# Cricetulus griseus I79_007616, Protein disulfide-isomerase A6

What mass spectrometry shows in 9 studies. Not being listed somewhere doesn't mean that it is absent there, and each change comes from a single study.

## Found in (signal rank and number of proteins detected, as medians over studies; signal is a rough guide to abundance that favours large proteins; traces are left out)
CHO-K1GS cells; rank 73 of 4700 (1 study)
CHO-K1 cells; rank 67 of 3000 (5 studies, 8 to 240)
CHO cells; rank 150 of 1100 (1 study)
V79 cells; rank 790 of 2200 (1 study)

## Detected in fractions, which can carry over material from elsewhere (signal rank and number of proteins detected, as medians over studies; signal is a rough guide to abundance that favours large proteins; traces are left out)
CHO cells, subcellular fractions pooled; rank 25 of 4600 (1 study)
CHO cells, culture medium; rank 88 of 1400 (1 study)

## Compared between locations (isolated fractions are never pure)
small extracellular vesicles vs microvesicles, late death phase [Cricetulus griseus CHO-K1 cells]: 5.3-fold higher (n=2)